TOG domain-containing protein (RANBP6), Gallus gallus [A0A1D5P2W8]

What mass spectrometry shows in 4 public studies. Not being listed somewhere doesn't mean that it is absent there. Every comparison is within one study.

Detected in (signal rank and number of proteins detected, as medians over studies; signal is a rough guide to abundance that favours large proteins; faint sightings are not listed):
  chondrogenic micromass culture	#290 of 5900 (1 study)
  midbrain	#320 of 5800 (1 study)
  breast muscle	#790 of 1300 (1 study)
  bursa of Fabricius (Gallus gallus with Reticuloendotheliosis virus)	#2500 of 5600 (1 study)

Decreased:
  chondrogenic micromass cultures from chicken embryonic limb bud chondroprogenitor cells | day 15 vs day 1 of chondrogenic culture | 2.2× (n=3)
  chondrogenic micromass cultures from chicken embryonic limb bud chondroprogenitor cells | day 6 vs day 1 of chondrogenic culture | 2.6× (n=3)